LOC103646865, Fe-S cluster assembly factor HCF101_ chloroplastic in Zea mays [A0A804MIU2]

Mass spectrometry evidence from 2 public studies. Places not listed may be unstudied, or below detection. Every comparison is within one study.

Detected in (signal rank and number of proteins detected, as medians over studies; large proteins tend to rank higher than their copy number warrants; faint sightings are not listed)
  leaf — no. 910 of 1400 (2 studies, 820 to 1000)

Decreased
  PEG osmotic stress vs control in tolerant line — leaves of popcorn maize seedlings of the osmotic-tolerant inbred line 1824-2 — 2.3x (n=3)
  PEG osmotic stress vs control in sensitive line — leaves of popcorn maize seedlings of the osmotic-sensitive inbred line 1877-3 — 3.3x (n=3)